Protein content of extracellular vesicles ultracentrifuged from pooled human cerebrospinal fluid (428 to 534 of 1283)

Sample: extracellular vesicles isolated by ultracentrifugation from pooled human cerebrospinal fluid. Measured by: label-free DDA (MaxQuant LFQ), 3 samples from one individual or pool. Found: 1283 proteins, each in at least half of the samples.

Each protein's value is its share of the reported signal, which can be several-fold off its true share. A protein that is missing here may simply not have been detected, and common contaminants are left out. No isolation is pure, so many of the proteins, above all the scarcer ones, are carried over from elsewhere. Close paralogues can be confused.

{"rank": 428, "gene": "TSPAN4", "protein name": "Tetraspanin-4", "amount (ppm)": 57, "detected in": "3/3", "known location": "cell membrane"}
{"rank": 429, "gene": "MDH1", "protein name": "Malate dehydrogenase, cytoplasmic", "amount (ppm)": 57, "detected in": "3/3", "known location": "cytoplasm and cytosol"}
{"rank": 430, "gene": "F10", "protein name": "Coagulation factor X", "amount (ppm)": 57, "detected in": "3/3", "known location": "secreted"}
{"rank": 431, "gene": "CPN2", "protein name": "Carboxypeptidase N subunit 2", "amount (ppm)": 57, "detected in": "3/3", "known location": "secreted"}
{"rank": 432, "gene": "GAS6", "protein name": "Growth arrest-specific protein 6", "amount (ppm)": 57, "detected in": "3/3", "known location": "secreted"}
{"rank": 433, "gene": "PRDX1", "protein name": "Peroxiredoxin-1", "amount (ppm)": 57, "detected in": "3/3", "known location": "cytoplasm and melanosome"}
{"rank": 434, "gene": "ANXA4", "protein name": "Annexin A4", "amount (ppm)": 56, "detected in": "3/3", "known location": "zymogen granule membrane"}
{"rank": 435, "gene": "B4GALNT1", "protein name": "Beta-1,4 N-acetylgalactosaminyltransferase 1", "amount (ppm)": 56, "detected in": "3/3", "known location": "Golgi"}
{"rank": 436, "gene": "HABP2", "protein name": "Factor VII-activating protease", "amount (ppm)": 56, "detected in": "3/3", "known location": "secreted"}
{"rank": 437, "gene": "CALR", "protein name": "Calreticulin", "amount (ppm)": 56, "detected in": "3/3", "known location": "endoplasmic reticulum and cytoplasm"}
{"rank": 438, "gene": "SERPINA7", "protein name": "Thyroxine-binding globulin", "amount (ppm)": 56, "detected in": "3/3", "known location": "secreted"}
{"rank": 439, "gene": "S100A6", "protein name": "Protein S100-A6", "amount (ppm)": 56, "detected in": "3/3", "known location": "nucleus and cytoplasm"}
{"rank": 440, "gene": "MGAT2", "protein name": "Alpha-1,6-mannosyl-glycoprotein 2-beta-N-acetylglucosaminyltransferase", "amount (ppm)": 56, "detected in": "3/3", "known location": "Golgi"}
{"rank": 441, "gene": "NEGR1", "protein name": "Neuronal growth regulator 1", "amount (ppm)": 56, "detected in": "3/3", "known location": "cell membrane"}
{"rank": 442, "gene": "PTPRD", "protein name": "Receptor-type tyrosine-protein phosphatase delta", "amount (ppm)": 55, "detected in": "3/3", "known location": "membrane"}
{"rank": 443, "gene": "PSMA5", "protein name": "Proteasome subunit alpha type-5", "amount (ppm)": 55, "detected in": "3/3", "known location": "cytoplasm and nucleus"}
{"rank": 444, "gene": "PCDHGC5", "protein name": "Protocadherin gamma-C5", "amount (ppm)": 55, "detected in": "3/3", "known location": "cell membrane"}
{"rank": 445, "gene": "PRDX2", "protein name": "Peroxiredoxin-2", "amount (ppm)": 54, "detected in": "3/3", "known location": "cytoplasm"}
{"rank": 446, "gene": "APOM", "protein name": "Apolipoprotein M", "amount (ppm)": 54, "detected in": "3/3", "known location": "secreted"}
{"rank": 447, "gene": "CFHR1", "protein name": "Complement factor H-related protein 1", "amount (ppm)": 54, "detected in": "3/3", "known location": "secreted"}
{"rank": 448, "gene": "CHRD", "protein name": "Chordin", "amount (ppm)": 54, "detected in": "3/3", "known location": "secreted"}
{"rank": 449, "gene": "WBP2", "protein name": "WW domain-binding protein 2", "amount (ppm)": 54, "detected in": "3/3", "known location": "cytoplasm and nucleus"}
{"rank": 450, "gene": "SHBG", "protein name": "Sex hormone-binding globulin", "amount (ppm)": 54, "detected in": "3/3", "known location": "secreted"}
{"rank": 451, "gene": "CD55", "protein name": "Complement decay-accelerating factor", "amount (ppm)": 54, "detected in": "3/3", "known location": "cell membrane and secreted"}
{"rank": 452, "gene": "HSPA5", "protein name": "Endoplasmic reticulum chaperone BiP", "amount (ppm)": 54, "detected in": "3/3", "known location": "endoplasmic reticulum and melanosome"}
{"rank": 453, "gene": "IGKV1D-12", "protein name": "Immunoglobulin kappa variable 1D-12", "amount (ppm)": 53, "detected in": "3/3", "known location": "secreted and cell membrane"}
{"rank": 454, "gene": "EEF1A1/EEF1A1P5", "protein name": "Elongation factor 1-alpha 1", "amount (ppm)": 53, "detected in": "3/3", "known location": "cytoplasm and nucleus"}
{"rank": 455, "gene": "PLOD3", "protein name": "Multifunctional procollagen lysine hydroxylase and glycosyltransferase LH3", "amount (ppm)": 52, "detected in": "3/3", "known location": "rough endoplasmic reticulum and endoplasmic reticulum"}
{"rank": 456, "gene": "CSF1R", "protein name": "Macrophage colony-stimulating factor 1 receptor", "amount (ppm)": 52, "detected in": "3/3", "known location": "cell membrane"}
{"rank": 457, "gene": "EMILIN1", "protein name": "EMILIN-1", "amount (ppm)": 52, "detected in": "3/3", "known location": "secreted and extracellular space"}
{"rank": 458, "gene": "PLD4", "protein name": "5'-3' exonuclease PLD4", "amount (ppm)": 52, "detected in": "3/3", "known location": "endoplasmic reticulum and Golgi"}
{"rank": 459, "gene": "NOTCH3", "protein name": "Neurogenic locus notch homolog protein 3", "amount (ppm)": 52, "detected in": "3/3", "known location": "cell membrane and nucleus"}
{"rank": 460, "gene": "PLXDC1", "protein name": "Plexin domain-containing protein 1", "amount (ppm)": 52, "detected in": "3/3", "known location": "secreted and cell membrane"}
{"rank": 461, "gene": "CHST15", "protein name": "Carbohydrate sulfotransferase 15", "amount (ppm)": 52, "detected in": "3/3", "known location": "Golgi"}
{"rank": 462, "gene": "ABI3BP", "protein name": "Target of Nesh-SH3", "amount (ppm)": 52, "detected in": "3/3", "known location": "secreted"}
{"rank": 463, "gene": "WFIKKN2", "protein name": "WAP, Kazal, immunoglobulin, Kunitz and NTR domain-containing protein 2", "amount (ppm)": 52, "detected in": "3/3", "known location": "secreted"}
{"rank": 464, "gene": "B3GALNT1", "protein name": "UDP-GalNAc:beta-1,3-N-acetylgalactosaminyltransferase 1", "amount (ppm)": 51, "detected in": "3/3", "known location": "Golgi"}
{"rank": 465, "gene": "ITIH3", "protein name": "Inter-alpha-trypsin inhibitor heavy chain H3", "amount (ppm)": 51, "detected in": "3/3", "known location": "secreted"}
{"rank": 466, "gene": "PCSK2", "protein name": "Neuroendocrine convertase 2", "amount (ppm)": 51, "detected in": "3/3", "known location": "cytoplasmic vesicle and secretory vesicle"}
{"rank": 467, "gene": "HBD", "protein name": "Hemoglobin subunit delta", "amount (ppm)": 50, "detected in": "3/3", "known location": ""}
{"rank": 468, "gene": "SELENBP1", "protein name": "Methanethiol oxidase", "amount (ppm)": 49, "detected in": "3/3", "known location": "nucleus and cytoplasm"}
{"rank": 469, "gene": "CA2", "protein name": "Carbonic anhydrase 2", "amount (ppm)": 49, "detected in": "3/3", "known location": "cytoplasm and cell membrane"}
{"rank": 470, "gene": "CD109", "protein name": "CD109 antigen", "amount (ppm)": 49, "detected in": "3/3", "known location": "cell membrane"}
{"rank": 471, "gene": "MGAT5", "protein name": "Alpha-1,6-mannosylglycoprotein 6-beta-N-acetylglucosaminyltransferase A", "amount (ppm)": 49, "detected in": "3/3", "known location": "Golgi and secreted"}
{"rank": 472, "gene": "IGLV7-43", "protein name": "Immunoglobulin lambda variable 7-43", "amount (ppm)": 49, "detected in": "3/3", "known location": "secreted and cell membrane"}
{"rank": 473, "gene": "PEBP4", "protein name": "Phosphatidylethanolamine-binding protein 4", "amount (ppm)": 49, "detected in": "3/3", "known location": "secreted"}
{"rank": 474, "gene": "MSN", "protein name": "Moesin", "amount (ppm)": 49, "detected in": "3/3", "known location": "cell membrane and cytoplasm"}
{"rank": 475, "gene": "HS6ST3", "protein name": "Heparan-sulfate 6-O-sulfotransferase 3", "amount (ppm)": 49, "detected in": "3/3", "known location": "membrane"}
{"rank": 476, "gene": "BLMH", "protein name": "Bleomycin hydrolase", "amount (ppm)": 49, "detected in": "3/3", "known location": "cytoplasm and cytoplasmic granule"}
{"rank": 477, "gene": "ADAM10", "protein name": "Disintegrin and metalloproteinase domain-containing protein 10", "amount (ppm)": 48, "detected in": "3/3", "known location": "cell membrane and Golgi"}
{"rank": 478, "gene": "SCG2", "protein name": "Secretogranin-2", "amount (ppm)": 48, "detected in": "3/3", "known location": "secreted"}
{"rank": 479, "gene": "VSTM2A", "protein name": "V-set and transmembrane domain-containing protein 2A", "amount (ppm)": 47, "detected in": "3/3", "known location": "secreted"}
{"rank": 480, "gene": "QDPR", "protein name": "Dihydropteridine reductase", "amount (ppm)": 47, "detected in": "3/3", "known location": ""}
{"rank": 481, "gene": "MEGF10", "protein name": "Multiple epidermal growth factor-like domains protein 10", "amount (ppm)": 47, "detected in": "3/3", "known location": "cell membrane and cell projection"}
{"rank": 482, "gene": "B3GNT2", "protein name": "N-acetyllactosaminide beta-1,3-N-acetylglucosaminyltransferase 2", "amount (ppm)": 47, "detected in": "3/3", "known location": "Golgi"}
{"rank": 483, "gene": "ATP1B3", "protein name": "Sodium/potassium-transporting ATPase subunit beta-3", "amount (ppm)": 47, "detected in": "3/3", "known location": "apical cell membrane and basolateral cell membrane"}
{"rank": 484, "gene": "HSP90AA1", "protein name": "Heat shock protein HSP 90-alpha", "amount (ppm)": 46, "detected in": "3/3", "known location": "nucleus and cytoplasm"}
{"rank": 485, "gene": "SLITRK3", "protein name": "SLIT and NTRK-like protein 3", "amount (ppm)": 45, "detected in": "3/3", "known location": "membrane"}
{"rank": 486, "gene": "LAMC3", "protein name": "Laminin subunit gamma-3", "amount (ppm)": 45, "detected in": "3/3", "known location": "secreted and extracellular space"}
{"rank": 487, "gene": "TMEM132D", "protein name": "Transmembrane protein 132D", "amount (ppm)": 45, "detected in": "3/3", "known location": "membrane"}
{"rank": 488, "gene": "CSPG4", "protein name": "Chondroitin sulfate proteoglycan 4", "amount (ppm)": 45, "detected in": "3/3", "known location": "cell membrane and apical cell membrane"}
{"rank": 489, "gene": "PSMA7", "protein name": "Proteasome subunit alpha type-7", "amount (ppm)": 45, "detected in": "3/3", "known location": "cytoplasm and nucleus"}
{"rank": 490, "gene": "CSPG5", "protein name": "Chondroitin sulfate proteoglycan 5", "amount (ppm)": 45, "detected in": "3/3", "known location": "cell membrane and synaptic cell membrane"}
{"rank": 491, "gene": "FUCA2", "protein name": "Plasma alpha-L-fucosidase", "amount (ppm)": 44, "detected in": "3/3", "known location": "secreted"}
{"rank": 492, "gene": "CTSH", "protein name": "Pro-cathepsin H", "amount (ppm)": 44, "detected in": "3/3", "known location": "lysosome"}
{"rank": 493, "gene": "SHISA5", "protein name": "Protein shisa-5", "amount (ppm)": 44, "detected in": "2/3", "known location": "endoplasmic reticulum and nucleus"}
{"rank": 494, "gene": "LCP1", "protein name": "Plastin-2", "amount (ppm)": 43, "detected in": "3/3", "known location": "cytoplasm and cytoskeleton"}
{"rank": 495, "gene": "CPNE8", "protein name": "Copine-8", "amount (ppm)": 43, "detected in": "3/3", "known location": ""}
{"rank": 496, "gene": "EPHB6", "protein name": "Ephrin type-B receptor 6", "amount (ppm)": 43, "detected in": "3/3", "known location": "membrane and secreted"}
{"rank": 497, "gene": "CADM3", "protein name": "Cell adhesion molecule 3", "amount (ppm)": 43, "detected in": "3/3", "known location": "cell membrane and cell junction"}
{"rank": 498, "gene": "OLFML1", "protein name": "Olfactomedin-like protein 1", "amount (ppm)": 43, "detected in": "3/3", "known location": "secreted"}
{"rank": 499, "gene": "RAC1/RAC3/RAC2", "protein name": "Ras-related C3 botulinum toxin substrate 1", "amount (ppm)": 42, "detected in": "3/3", "known location": "cell membrane and melanosome"}
{"rank": 500, "gene": "SORCS3", "protein name": "VPS10 domain-containing receptor SorCS3", "amount (ppm)": 42, "detected in": "3/3", "known location": "cell membrane and synaptic cell membrane"}
{"rank": 501, "gene": "METRNL", "protein name": "Meteorin-like protein", "amount (ppm)": 42, "detected in": "3/3", "known location": "secreted"}
{"rank": 502, "gene": "NPTN", "protein name": "Neuroplastin", "amount (ppm)": 42, "detected in": "3/3", "known location": "cell membrane and postsynaptic density"}
{"rank": 503, "gene": "FSTL5", "protein name": "Follistatin-related protein 5", "amount (ppm)": 42, "detected in": "3/3", "known location": "secreted"}
{"rank": 504, "gene": "COL14A1", "protein name": "Collagen alpha-1(XIV) chain", "amount (ppm)": 41, "detected in": "3/3", "known location": "secreted and extracellular space"}
{"rank": 505, "gene": "CD44", "protein name": "CD44 antigen", "amount (ppm)": 41, "detected in": "3/3", "known location": "cell membrane and cell projection"}
{"rank": 506, "gene": "CDH1", "protein name": "Cadherin-1", "amount (ppm)": 41, "detected in": "3/3", "known location": "cell junction and adherens junction"}
{"rank": 507, "gene": "TFRC", "protein name": "Transferrin receptor protein 1", "amount (ppm)": 41, "detected in": "3/3", "known location": "cell membrane and melanosome"}
{"rank": 508, "gene": "SERPINA10", "protein name": "Protein Z-dependent protease inhibitor", "amount (ppm)": 41, "detected in": "3/3", "known location": "secreted"}
{"rank": 509, "gene": "SLC12A2", "protein name": "Solute carrier family 12 member 2", "amount (ppm)": 41, "detected in": "3/3", "known location": "basolateral cell membrane"}
{"rank": 510, "gene": "PSMB1", "protein name": "Proteasome subunit beta type-1", "amount (ppm)": 40, "detected in": "3/3", "known location": "cytoplasm and nucleus"}
{"rank": 511, "gene": "GNPTG", "protein name": "N-acetylglucosamine-1-phosphotransferase subunit gamma", "amount (ppm)": 40, "detected in": "3/3", "known location": "secreted and Golgi"}
{"rank": 512, "gene": "ART3", "protein name": "Ecto-ADP-ribosyltransferase 3", "amount (ppm)": 40, "detected in": "3/3", "known location": "cell membrane"}
{"rank": 513, "gene": "YWHAE", "protein name": "14-3-3 protein epsilon", "amount (ppm)": 40, "detected in": "3/3", "known location": "nucleus and cytoplasm"}
{"rank": 514, "gene": "CETP", "protein name": "Cholesteryl ester transfer protein", "amount (ppm)": 40, "detected in": "3/3", "known location": "secreted"}
{"rank": 515, "gene": "ELN", "protein name": "Elastin", "amount (ppm)": 40, "detected in": "3/3", "known location": "secreted and extracellular space"}
{"rank": 516, "gene": "MYOC", "protein name": "Myocilin", "amount (ppm)": 39, "detected in": "3/3", "known location": "secreted and Golgi"}
{"rank": 517, "gene": "BGN", "protein name": "Biglycan", "amount (ppm)": 39, "detected in": "3/3", "known location": "secreted and extracellular space"}
{"rank": 518, "gene": "CBLN3", "protein name": "Cerebellin-3", "amount (ppm)": 39, "detected in": "3/3", "known location": "endoplasmic reticulum and Golgi"}
{"rank": 519, "gene": "DCC", "protein name": "Netrin receptor DCC", "amount (ppm)": 39, "detected in": "3/3", "known location": "membrane"}
{"rank": 520, "gene": "LINGO1", "protein name": "Leucine-rich repeat and immunoglobulin-like domain-containing nogo receptor-interacting protein 1", "amount (ppm)": 39, "detected in": "3/3", "known location": "cell membrane"}
{"rank": 521, "gene": "NRP1", "protein name": "Neuropilin-1", "amount (ppm)": 39, "detected in": "3/3", "known location": "secreted and mitochondrion"}
{"rank": 522, "gene": "GASK1B", "protein name": "Golgi-associated kinase 1B", "amount (ppm)": 38, "detected in": "3/3", "known location": "Golgi"}
{"rank": 523, "gene": "ENO2", "protein name": "Gamma-enolase", "amount (ppm)": 38, "detected in": "3/3", "known location": "cytoplasm and cell membrane"}
{"rank": 524, "gene": "PIK3IP1", "protein name": "Phosphoinositide-3-kinase-interacting protein 1", "amount (ppm)": 38, "detected in": "3/3", "known location": "cell membrane"}
{"rank": 525, "gene": "PI16", "protein name": "Peptidase inhibitor 16", "amount (ppm)": 38, "detected in": "3/3", "known location": "secreted"}
{"rank": 526, "gene": "XYLT1", "protein name": "Xylosyltransferase 1", "amount (ppm)": 38, "detected in": "3/3", "known location": "Golgi and secreted"}
{"rank": 527, "gene": "PRDX6", "protein name": "Peroxiredoxin-6", "amount (ppm)": 38, "detected in": "3/3", "known location": "cytoplasm and lysosome"}
{"rank": 528, "gene": "MRC2", "protein name": "C-type mannose receptor 2", "amount (ppm)": 38, "detected in": "3/3", "known location": "membrane"}
{"rank": 529, "gene": "NLGN2", "protein name": "Neuroligin-2", "amount (ppm)": 38, "detected in": "3/3", "known location": "cell membrane and postsynaptic cell membrane"}
{"rank": 530, "gene": "RFNG", "protein name": "Beta-1,3-N-acetylglucosaminyltransferase radical fringe", "amount (ppm)": 37, "detected in": "3/3", "known location": "Golgi"}
{"rank": 531, "gene": "CDH13", "protein name": "Cadherin-13", "amount (ppm)": 37, "detected in": "3/3", "known location": "cell membrane and cytoplasm"}
{"rank": 532, "gene": "SGCE", "protein name": "Epsilon-sarcoglycan", "amount (ppm)": 37, "detected in": "3/3", "known location": "cell membrane and sarcolemma"}
{"rank": 533, "gene": "HEG1", "protein name": "Protein HEG homolog 1", "amount (ppm)": 37, "detected in": "3/3", "known location": "cell membrane and cell junction"}
{"rank": 534, "gene": "TENM4", "protein name": "Teneurin-4", "amount (ppm)": 37, "detected in": "3/3", "known location": "cell membrane and cell projection"}